leg1b Protein leg1b, Danio rerio [Q4QRF7]

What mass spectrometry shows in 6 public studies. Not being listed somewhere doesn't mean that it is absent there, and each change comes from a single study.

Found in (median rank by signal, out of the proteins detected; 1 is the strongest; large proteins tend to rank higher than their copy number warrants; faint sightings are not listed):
* testis [#350 of 1100 (1 study)]
* heart [#390 of 1200 (1 study)]
* sperm [#830 of 4700 (1 study)]
* brain [#420 of 800 (1 study)]
* gastrointestinal tract [#760 of 1700 (1 study)]
* liver [#2900 of 5200 (1 study)]